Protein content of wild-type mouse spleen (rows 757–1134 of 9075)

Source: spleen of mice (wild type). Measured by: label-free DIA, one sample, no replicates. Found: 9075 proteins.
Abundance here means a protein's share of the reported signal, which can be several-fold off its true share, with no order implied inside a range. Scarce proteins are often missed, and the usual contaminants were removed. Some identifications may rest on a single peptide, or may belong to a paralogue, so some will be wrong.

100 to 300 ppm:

| Gene | Protein name |
| --- | --- |
| Abcf1 | ATP-binding cassette sub-family F member 1 |
| Acaa1b | 3-ketoacyl-CoA thiolase B, peroxisomal |
| Acaa2 | 3-ketoacyl-CoA thiolase, mitochondrial |
| Acacb | Acetyl-CoA carboxylase 2 |
| Acin1 | Apoptotic chromatin condensation inducer in the nucleus |
| Aco1 | Cytoplasmic aconitate hydratase |
| Aco2 | Aconitate hydratase, mitochondrial |
| Acsl5 | Long-chain-fatty-acid--CoA ligase 5 |
| Actn4 | Alpha-actinin-4 |
| Actr3b | Actin-related protein 3B |
| Acyp1 | Acylphosphatase-1 |
| Adam10 | Disintegrin and metalloproteinase domain-containing protein 10 |
| Add2 | Beta-adducin |
| Ahsg | Alpha-2-HS-glycoprotein |
| Aifm1 | Apoptosis-inducing factor 1, mitochondrial |
| Aldh1a7 | Aldehyde dehydrogenase, cytosolic 1 |
| Aldh9a1 | 4-trimethylaminobutyraldehyde dehydrogenase |
| Anxa3 | Annexin A3 |
| Anxa7 | Annexin A7 |
| Ap2a1 | AP-2 complex subunit alpha-1 |
| Ap2a2 | AP-2 complex subunit alpha-2 |
| Ap2b1 | AP-2 complex subunit beta |
| Ap2m1 | AP-2 complex subunit mu |
| Ap2s1 | AP-2 complex subunit sigma |
| Apbb1ip | Amyloid beta A4 precursor protein-binding family B member 1-interacting protein |
| Arf6 | ADP-ribosylation factor 6 |
| Arhgap1 | Rho GTPase-activating protein 1 |
| Arhgdib | Rho GDP-dissociation inhibitor 2 |
| Arhgef1 | Rho guanine nucleotide exchange factor 1 |
| Arpc5 | Actin-related protein 2/3 complex subunit 5 |
| Asah1 | Acid ceramidase |
| Asrgl1 | Isoaspartyl peptidase/L-asparaginase |
| Atp1a1 | Sodium/potassium-transporting ATPase subunit alpha-1 |
| Atp1a2 | Sodium/potassium-transporting ATPase subunit alpha-2 |
| Atp5me | ATP synthase F(0) complex subunit e, mitochondrial |
| Atp5pb | ATP synthase peripheral stalk subunit b, mitochondrial |
| Atp6v1c1 | V-type proton ATPase subunit C 1 |
| Atxn2 | Ataxin-2 |
| Bcap31 | B-cell receptor-associated protein 31 |
| Bcat2 | Branched-chain-amino-acid aminotransferase, mitochondrial |
| Bid | BH3-interacting domain death agonist |
| Bub3 | Mitotic checkpoint protein BUB3 |
| Bud31 | Protein BUD31 homolog |
| Bzw1 | eIF5-mimic protein 2 |
| C3 | Complement C3 |
| Calu | Calumenin |
| Cap2 | Adenylyl cyclase-associated protein 2 |
| Capn1 | Calpain-1 catalytic subunit |
| Capns1 | Calpain small subunit 1 |
| Cbll1 | E3 ubiquitin-protein ligase Hakai |
| Cbr1 | Carbonyl reductase [NADPH] 1 |
| Cd74 | H-2 class II histocompatibility antigen gamma chain |
| Cdk2 | Cyclin-dependent kinase 2 |
| Cdv3 | Protein CDV3 |
| Ces1c | Carboxylesterase 1C |
| Ces2c | Acylcarnitine hydrolase |
| Cfdp1 | Craniofacial development protein 1 |
| Cfi | Complement factor I |
| Chd4 | Chromodomain-helicase-DNA-binding protein 4 |
| Chd5 | Chromodomain-helicase-DNA-binding protein 5 |
| Chmp1b2 | Charged multivesicular body protein 1B2 |
| Chmp4b | Charged multivesicular body protein 4b |
| Chordc1 | Cysteine and histidine-rich domain-containing protein 1 |
| Ckap5 | Cytoskeleton-associated protein 5 |
| Clpp | ATP-dependent Clp protease proteolytic subunit, mitochondrial |
| Cmpk2 | UMP-CMP kinase 2, mitochondrial |
| Cnn2 | Calponin-2 |
| Cnp | 2',3'-cyclic-nucleotide 3'-phosphodiesterase |
| Copb1 | Coatomer subunit beta |
| Copb2 | Coatomer subunit beta' |
| Copg1 | Coatomer subunit gamma-1 |
| Cops2 | COP9 signalosome complex subunit 2 |
| Coro1b | Coronin-1B |
| Cox6b1 | Cytochrome c oxidase subunit 6B1 |
| Cox6c | Cytochrome c oxidase subunit 6C |
| Cpne1 | Copine-1 |
| Cramp1 | Protein cramped-like |
| Crip1 | Cysteine-rich protein 1 |
| Crkl | Crk-like protein |
| Csk | Tyrosine-protein kinase CSK |
| Csrp1 | Cysteine and glycine-rich protein 1 |
| Cul4a | Cullin-4A |
| Cuta | Protein CutA |
| Cybc1 | Cytochrome b-245 chaperone 1 |
| Dazap1 | DAZ-associated protein 1 |
| Dbnl | Drebrin-like protein |
| Dck | Deoxycytidine kinase |
| Ddt | D-dopachrome decarboxylase |
| Ddx46 | Probable ATP-dependent RNA helicase DDX46 |
| Dera | Deoxyribose-phosphate aldolase |
| Dhrs4 | Dehydrogenase/reductase SDR family member 4 |
| Dhx15 | ATP-dependent RNA helicase DHX15 |
| Dis3l2 | DIS3-like exonuclease 2 |
| Dnajc2 | DnaJ homolog subfamily C member 2 |
| Dnm1l | Dynamin-1-like protein |
| Dnpep | Aspartyl aminopeptidase |
| Dpy30 | Protein dpy-30 homolog |
| Dynll1 | Dynein light chain 1, cytoplasmic |
| Echdc2 | Enoyl-CoA hydratase domain-containing protein 2, mitochondrial |
| Edc4 | Enhancer of mRNA-decapping protein 4 |
| Ehd4 | EH domain-containing protein 4 |
| Eif1ax | Eukaryotic translation initiation factor 1A, X-chromosomal |
| Eif2a | Eukaryotic translation initiation factor 2A |
| Eif2s3y | Eukaryotic translation initiation factor 2 subunit 3, Y-linked |
| Eif3j2 | Eukaryotic translation initiation factor 3 subunit J-B |
| Eif4b | Eukaryotic translation initiation factor 4B |
| Eif4ebp1 | Eukaryotic translation initiation factor 4E-binding protein 1 |
| Eif5b | Eukaryotic translation initiation factor 5B |
| Eif6 | Eukaryotic translation initiation factor 6 |
| Epb41 | Protein 4.1 |
| Eprs1 | Bifunctional glutamate/proline--tRNA ligase |
| Eps15 | Epidermal growth factor receptor substrate 15 |
| Eral1 | GTPase Era, mitochondrial |
| Erp44 | Endoplasmic reticulum resident protein 44 |
| Esyt1 | Extended synaptotagmin-1 |
| Ethe1 | Persulfide dioxygenase ETHE1, mitochondrial |
| Exoc6 | Exocyst complex component 6 |
| Fam107b | Protein FAM107B |
| Fap | Prolyl endopeptidase FAP |
| Farsa | Phenylalanine--tRNA ligase alpha subunit |
| Fasn | Fatty acid synthase |
| Fbl | rRNA 2'-O-methyltransferase fibrillarin |
| Fgg | Fibrinogen gamma chain |
| Fh | Fumarate hydratase, mitochondrial |
| Fhod1 | FH1/FH2 domain-containing protein 1 |
| Fis1 | Mitochondrial fission 1 protein |
| Fkbp1a | Peptidyl-prolyl cis-trans isomerase FKBP1A |
| Fkbp3 | Peptidyl-prolyl cis-trans isomerase FKBP3 |
| Fundc2 | FUN14 domain-containing protein 2 |
| Gabarapl2 | Gamma-aminobutyric acid receptor-associated protein-like 2 |
| Gba2 | Non-lysosomal glucosylceramidase |
| Gk | Glycerol kinase |
| Glod4 | Glyoxalase domain-containing protein 4 |
| Glrx5 | Glutaredoxin-related protein 5, mitochondrial |
| Gltp | Glycolipid transfer protein |
| Glud1 | Glutamate dehydrogenase 1, mitochondrial |
| Gmfb | Glia maturation factor beta |
| Gnpda1 | Glucosamine-6-phosphate deaminase 1 |
| Gpd1l | Glycerol-3-phosphate dehydrogenase 1-like protein |
| Grb10 | Growth factor receptor-bound protein 10 |
| Grb2 | Growth factor receptor-bound protein 2 |
| Grpel1 | GrpE protein homolog 1, mitochondrial |
| Gsr | Glutathione reductase, mitochondrial |
| H1-2 | Histone H1.2 |
| H2-Ab1 | H-2 class II histocompatibility antigen, A beta chain |
| H2-Q7 | H-2 class I histocompatibility antigen, Q7 alpha chain |
| H2ac21 | Histone H2A type 2-B |
| H2az1/H2az2 | Histone H2A.Z |
| Hadhb | Trifunctional enzyme subunit beta, mitochondrial |
| Hagh | Hydroxyacylglutathione hydrolase, mitochondrial |
| Hnrnpdl | Heterogeneous nuclear ribonucleoprotein D-like |
| Hsd17b13 | 17-beta-hydroxysteroid dehydrogenase 13 |
| Hsd17b4 | Peroxisomal multifunctional enzyme type 2 |
| Hyou1 | Hypoxia up-regulated protein 1 |
| Ifi30 | Gamma-interferon-inducible lysosomal thiol reductase |
| Ighm | Immunoglobulin heavy constant mu |
| Ilf2 | Interleukin enhancer-binding factor 2 |
| Ilf3 | Interleukin enhancer-binding factor 3 |
| Immt | MICOS complex subunit Mic60 |
| Itga2b | Integrin alpha-IIb |
| Kcna10 | Potassium voltage-gated channel subfamily A member 10 |
| Kctd12 | BTB/POZ domain-containing protein KCTD12 |
| Kif4 | Chromosome-associated kinesin KIF4 |
| Lamp1 | Lysosome-associated membrane glycoprotein 1 |
| Lamp2 | Lysosome-associated membrane glycoprotein 2 |
| Larp1 | La-related protein 1 |
| Lcn2 | Neutrophil gelatinase-associated lipocalin |
| Lgals1 | Galectin-1 |
| Lgals3 | Galectin-3 |
| Lgals9 | Galectin-9 |
| Lig1 | DNA ligase 1 |
| Lpcat1 | Lysophosphatidylcholine acyltransferase 1 |
| Lsm14a | Protein LSM14 homolog A |
| Lsm6 | U6 snRNA-associated Sm-like protein LSm6 |
| Ly6d | Lymphocyte antigen 6D |
| Manf | Mesencephalic astrocyte-derived neurotrophic factor |
| Map1lc3b | Microtubule-associated protein 1 light chain 3 beta |
| Marcks | Myristoylated alanine-rich C-kinase substrate |
| Matr3 | Matrin-3 |
| Mcm5 | DNA replication licensing factor MCM5 |
| Mdh1 | Malate dehydrogenase, cytoplasmic |
| Memo1 | Protein MEMO1 |
| Mfap4 | Microfibril-associated glycoprotein 4 |
| Mgst3 | Glutathione S-transferase 3, mitochondrial |
| Mlec | Malectin |
| Mogs | Mannosyl-oligosaccharide glucosidase |
| Mpo | Myeloperoxidase |
| Mpst | 3-mercaptopyruvate sulfurtransferase |
| Mrpl12 | Large ribosomal subunit protein bL12m |
| Mta2 | Metastasis-associated protein MTA2 |
| Mta3 | Metastasis-associated protein MTA3 |
| Mthfd2 | Bifunctional methylenetetrahydrofolate dehydrogenase/cyclohydrolase, mitochondrial |
| Myg1 | MYG1 exonuclease |
| Naa50 | N-alpha-acetyltransferase 50 |
| Nampt | Nicotinamide phosphoribosyltransferase |
| Nans | N-acetylneuraminate-9-phosphate synthase |
| Ndufa10 | NADH dehydrogenase [ubiquinone] 1 alpha subcomplex subunit 10, mitochondrial |
| Ndufa2 | NADH dehydrogenase [ubiquinone] 1 alpha subcomplex subunit 2 |
| Ndufab1 | Acyl carrier protein, mitochondrial |
| Ndufb10 | NADH dehydrogenase [ubiquinone] 1 beta subcomplex subunit 10 |
| Ndufc2 | NADH dehydrogenase [ubiquinone] 1 subunit C2 |
| Ndufs3 | NADH dehydrogenase [ubiquinone] iron-sulfur protein 3, mitochondrial |
| Ndufs6 | NADH dehydrogenase [ubiquinone] iron-sulfur protein 6, mitochondrial |
| Ndufv1 | NADH dehydrogenase [ubiquinone] flavoprotein 1, mitochondrial |
| Nfyb | Nuclear transcription factor Y subunit beta |
| Nmral1 | NmrA-like family domain-containing protein 1 |
| Nol12 | Nucleolar protein 12 |
| Nolc1 | Nucleolar and coiled-body phosphoprotein 1 |
| Nop56 | Nucleolar protein 56 |
| Nsf | Vesicle-fusing ATPase |
| Nsfl1c | NSFL1 cofactor p47 |
| Nsun2 | RNA cytosine C(5)-methyltransferase NSUN2 |
| Nsun4 | 5-cytosine rRNA methyltransferase NSUN4 |
| Nt5c2 | Cytosolic purine 5'-nucleotidase |
| Nucb1 | Nucleobindin-1 |
| Nudc | Nuclear migration protein nudC |
| Nup155 | Nuclear pore complex protein Nup155 |
| Nup93 | Nuclear pore complex protein Nup93 |
| Nxn | Nucleoredoxin |
| Odf2 | Outer dense fiber protein 2 |
| Ola1 | Obg-like ATPase 1 |
| Pafah1b2 | Platelet-activating factor acetylhydrolase IB subunit alpha2 |
| Pafah1b3 | Platelet-activating factor acetylhydrolase IB subunit alpha1 |
| Pakap | PALM2-AKAP2 fusion protein |
| Parp1 | Poly [ADP-ribose] polymerase 1 |
| Parvb | Beta-parvin |
| Pck1 | Phosphoenolpyruvate carboxykinase, cytosolic [GTP] |
| Pcnp | PEST proteolytic signal-containing nuclear protein |
| Pcyt1a | Choline-phosphate cytidylyltransferase A |
| Pcyt1b | Choline-phosphate cytidylyltransferase B |
| Pdcd10 | Programmed cell death protein 10 |
| Pdcd4 | Programmed cell death protein 4 |
| Pdcd6 | Programmed cell death protein 6 |
| Pdhb | Pyruvate dehydrogenase E1 component subunit beta, mitochondrial |
| Pdk3 | [Pyruvate dehydrogenase (acetyl-transferring)] kinase isozyme 3, mitochondrial |
| Pf4 | Platelet factor 4 |
| Pfn2 | Profilin-2 |
| Pgam2 | Phosphoglycerate mutase 2 |
| Pgm2 | Phosphopentomutase |
| Pgrmc1 | Membrane-associated progesterone receptor component 1 |
| Pgrmc2 | Membrane-associated progesterone receptor component 2 |
| Phf20l1 | PHD finger protein 20-like protein 1 |
| Phyhd1 | Phytanoyl-CoA dioxygenase domain-containing protein 1 |
| Pld4 | 5'-3' exonuclease PLD4 |
| Plpbp | Pyridoxal phosphate homeostasis protein |
| Pnpo | Pyridoxine-5'-phosphate oxidase |
| Pole | DNA polymerase epsilon catalytic subunit A |
| Ppp1ca | Serine/threonine-protein phosphatase PP1-alpha catalytic subunit |
| Ppp1r14b | Protein phosphatase 1 regulatory subunit 14B |
| Ppp1r7 | Protein phosphatase 1 regulatory subunit 7 |
| Ppp2cb | Serine/threonine-protein phosphatase 2A catalytic subunit beta isoform |
| Prdx4 | Peroxiredoxin-4 |
| Prg2 | Bone marrow proteoglycan |
| Prim1 | DNA primase small subunit |
| Prkar1a | cAMP-dependent protein kinase type I-alpha regulatory subunit |
| Prmt1 | Protein arginine N-methyltransferase 1 |
| Prtn3 | Myeloblastin |
| Psat1 | Phosphoserine aminotransferase |
| Psmb7 | Proteasome subunit beta type-7 |
| Psmc4 | 26S proteasome regulatory subunit 6B |
| Psmd4 | 26S proteasome non-ATPase regulatory subunit 4 |
| Psmd8 | 26S proteasome non-ATPase regulatory subunit 8 |
| Psmd9 | 26S proteasome non-ATPase regulatory subunit 9 |
| Psmf1 | Proteasome inhibitor PI31 subunit |
| Ptrh2 | Peptidyl-tRNA hydrolase 2, mitochondrial |
| Puf60 | Poly(U)-binding-splicing factor PUF60 |
| Pycard | Apoptosis-associated speck-like protein containing a CARD |
| Pycr1 | Pyrroline-5-carboxylate reductase 1, mitochondrial |
| Pygb | Glycogen phosphorylase, brain form |
| Pzp | Pregnancy zone protein |
| Rab18 | Ras-related protein Rab-18 |
| Rab1a | Ras-related protein Rab-1A |
| Rab5c | Ras-related protein Rab-5C |
| Rbm8a | RNA-binding protein 8A |
| Reep5 | Receptor expression-enhancing protein 5 |
| Rexo2 | Oligoribonuclease, mitochondrial |
| Rhoa | Transforming protein RhoA |
| Ric8a | Chaperone Ric-8A |
| Rpa2 | Replication protein A 32 kDa subunit |
| Rpia | Ribose-5-phosphate isomerase |
| Rpn2 | Dolichyl-diphosphooligosaccharide--protein glycosyltransferase subunit 2 |
| Rprd1b | Regulation of nuclear pre-mRNA domain-containing protein 1B |
| Rps29 | Small ribosomal subunit protein uS14 |
| Rsu1 | Ras suppressor protein 1 |
| Rtn4 | Reticulon-4 |
| Sap18 | Histone deacetylase complex subunit SAP18 |
| Sar1a | Small COPII coat GTPase SAR1A |
| Sart1 | U4/U6.U5 tri-snRNP-associated protein 1 |
| Sdcbp | Syntenin-1 |
| Sdha | Succinate dehydrogenase [ubiquinone] flavoprotein subunit, mitochondrial |
| Sdhc | Succinate dehydrogenase cytochrome b560 subunit, mitochondrial |
| Sec11a | Signal peptidase complex catalytic subunit SEC11A |
| Sec61g | Protein transport protein Sec61 subunit gamma |
| Septin8 | Septin-8 |
| Septin9 | Septin-9 |
| Serpina1d | Alpha-1-antitrypsin 1-4 |
| Serpinb1a | Leukocyte elastase inhibitor A |
| Sf3a1 | Splicing factor 3A subunit 1 |
| Sf3b4 | Splicing factor 3B subunit 4 |
| Sfpq | Splicing factor, proline- and glutamine-rich |
| Skp1 | S-phase kinase-associated protein 1 |
| Slc16a1 | Monocarboxylate transporter 1 |
| Slc25a11 | Mitochondrial 2-oxoglutarate/malate carrier protein |
| Slc25a13 | Electrogenic aspartate/glutamate antiporter SLC25A13, mitochondrial |
| Slc25a21 | Mitochondrial 2-oxodicarboxylate carrier |
| Slk | STE20-like serine/threonine-protein kinase |
| Smarca5 | SWI/SNF-related matrix-associated actin-dependent regulator of chromatin subfamily A member 5 |
| Smc1a | Structural maintenance of chromosomes protein 1A |
| Smc2 | Structural maintenance of chromosomes protein 2 |
| Smchd1 | Structural maintenance of chromosomes flexible hinge domain-containing protein 1 |
| Smu1 | WD40 repeat-containing protein SMU1 |
| Snrnp200 | U5 small nuclear ribonucleoprotein 200 kDa helicase |
| Snrpa | U1 small nuclear ribonucleoprotein A |
| Snrpc | U1 small nuclear ribonucleoprotein C |
| Snrpd3 | Small nuclear ribonucleoprotein Sm D3 |
| Snrpg | Small nuclear ribonucleoprotein G |
| Snx5 | Sorting nexin-5 |
| Sod2 | Superoxide dismutase [Mn], mitochondrial |
| Sp100 | Nuclear autoantigen Sp-100 |
| Spcs2 | Signal peptidase complex subunit 2 |
| Spn | Leukosialin |
| Sptan1 | Spectrin alpha chain, non-erythrocytic 1 |
| Srp54 | Signal recognition particle subunit SRP54 |
| Srp9 | Signal recognition particle 9 kDa protein |
| Srrm1 | Serine/arginine repetitive matrix protein 1 |
| Srrt | Serrate RNA effector molecule homolog |
| Srsf10 | Serine/arginine-rich splicing factor 10 |
| Ssr3 | Translocon-associated protein subunit gamma |
| Ssrp1 | FACT complex subunit SSRP1 |
| Stat5b | Signal transducer and activator of transcription 5B |
| Stk24 | Serine/threonine-protein kinase 24 |
| Sucla2 | Succinate--CoA ligase [ADP-forming] subunit beta, mitochondrial |
| Tagln3 | Transgelin-3 |
| Tecr | Very-long-chain enoyl-CoA reductase |
| Tgtp2/Tgtp1 | T-cell-specific guanine nucleotide triphosphate-binding protein 2 |
| Thbs1 | Thrombospondin-1 |
| Them6 | Protein THEM6 |
| Thrap3 | Thyroid hormone receptor-associated protein 3 |
| Tigd2 | Tigger transposable element-derived protein 2 |
| Timm50 | Mitochondrial import inner membrane translocase subunit TIM50 |
| Tk1 | Thymidine kinase, cytosolic |
| Tma7 | Translation machinery-associated protein 7 |
| Tmco1 | Calcium load-activated calcium channel |
| Tmed10 | Transmembrane emp24 domain-containing protein 10 |
| Tnpo1 | Transportin-1 |
| Tomm70 | Mitochondrial import receptor subunit TOM70 |
| Tpp2 | Tripeptidyl-peptidase 2 |
| Tpr | Nucleoprotein TPR |
| Trip12 | E3 ubiquitin-protein ligase TRIP12 |
| Trmt112 | Multifunctional methyltransferase subunit TRM112-like protein |
| Ttc1 | Tetratricopeptide repeat protein 1 |
| Ttr | Transthyretin |
| Tuba1c | Tubulin alpha-1C chain |
| Txndc5 | Thioredoxin domain-containing protein 5 |
| Txnrd2 | Thioredoxin reductase 2, mitochondrial |
| Tyms | Thymidylate synthase |
| U2surp | U2 snRNP-associated SURP motif-containing protein |
| Uba2 | SUMO-activating enzyme subunit 2 |
| Ube2c | Ubiquitin-conjugating enzyme E2 C |
| Ube2l6 | Ubiquitin/ISG15-conjugating enzyme E2 L6 |
| Ube2m | NEDD8-conjugating enzyme Ubc12 |
| Ube2r2 | Ubiquitin-conjugating enzyme E2 R2 |
| Ublcp1 | Ubiquitin-like domain-containing CTD phosphatase 1 |
| Uchl3 | Ubiquitin carboxyl-terminal hydrolase isozyme L3 |
| Umps | Uridine 5'-monophosphate synthase |
| Unc93b1 | Protein unc-93 homolog B1 |
| Uqcr11 | Cytochrome b-c1 complex subunit 10 |
| Uros | Uroporphyrinogen-III synthase |
| Usp15 | Ubiquitin carboxyl-terminal hydrolase 15 |
| Usp7 | Ubiquitin carboxyl-terminal hydrolase 7 |
| Vcam1 | Vascular cell adhesion protein 1 |
| Vps29 | Vacuolar protein sorting-associated protein 29 |
| Wars1 | Tryptophan--tRNA ligase, cytoplasmic |
| Wbp11 | WW domain-binding protein 11 |
| Wdr75 | WD repeat-containing protein 75 |
| Xrn2 | 5'-3' exoribonuclease 2 |
| Yars1 | Tyrosine--tRNA ligase, cytoplasmic |
| Zyx | Zyxin |